Title: Xenopus tropicalis ftmt, Ferritin

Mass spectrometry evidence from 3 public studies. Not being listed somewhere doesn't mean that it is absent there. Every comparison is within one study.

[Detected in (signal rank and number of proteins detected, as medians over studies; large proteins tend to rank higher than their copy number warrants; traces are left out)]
- embryo — rank 370 of 1900 (1 study)
- stratum corneum — rank 200 of 290 (1 study)
- toe tip with claw — rank 600 of 2100 (1 study)
- toe tip — rank 1400 of 2300 (1 study)

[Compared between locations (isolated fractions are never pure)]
- Xenopus tropicalis; clawed inner toe tips vs back skin: 14x higher (n=3)